== Arabidopsis thaliana ATX5, Histone-lysine N-methyltransferase ATX5 ==

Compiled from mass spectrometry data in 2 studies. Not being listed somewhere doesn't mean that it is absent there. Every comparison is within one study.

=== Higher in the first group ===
• pNHP1 line vs wild type [leaves of 28-day-old Arabidopsis thaliana plants]: 2-fold (n=3)
• pNHP2 line vs wild type [leaves of 28-day-old Arabidopsis thaliana plants]: 2.9-fold (n=3)

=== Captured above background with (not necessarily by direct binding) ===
• CHR4 pull-down vs YFP alone [GFP-trap pull-downs from nuclei of Arabidopsis thaliana shoot tissue]: quantified only in CHR4 bait (n=3)